**Bacteroides thetaiotaomicron rplE – Large ribosomal subunit protein uL5**

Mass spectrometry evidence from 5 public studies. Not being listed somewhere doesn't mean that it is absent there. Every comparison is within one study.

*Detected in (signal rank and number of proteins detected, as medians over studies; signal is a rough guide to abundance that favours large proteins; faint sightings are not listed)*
- cultured cells (Bacteroides thetaiotaomicron with Agathobacter rectalis): rank 130 of 2000 (1 study)
- cultured cells: rank 130 of 1900 (4 studies, 56 to 500)

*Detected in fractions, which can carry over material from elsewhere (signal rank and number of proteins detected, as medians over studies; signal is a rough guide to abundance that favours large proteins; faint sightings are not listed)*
- cultured cells, membranes: rank 140 of 3200 (1 study)

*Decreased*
- egg-white protein vs yeast protein as sole carbon source [Bacteroides thetaiotaomicron VPI-5482 cultures in minimal medium]: 1.6x (n=4)